# Tc00.1047053511391.120 – Glutamamyl carboxypeptidase, putative, Trypanosoma cruzi

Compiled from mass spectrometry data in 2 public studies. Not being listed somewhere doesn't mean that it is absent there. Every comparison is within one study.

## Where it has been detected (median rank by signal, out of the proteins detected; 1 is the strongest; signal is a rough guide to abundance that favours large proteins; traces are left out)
- epimastigotes  rank 72 of 7500 (1 study)
- trypomastigotes  rank 61 of 3400 (1 study)
- amastigotes  rank 560 of 4700 (1 study)
- cultured cells  rank 900 of 1900 (1 study)
- cultured cells  rank 1300 of 1900 (1 study)

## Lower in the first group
- amastigote vs epimastigote stage — Trypanosoma cruzi CL Brener parasites — 8.6× (n=8)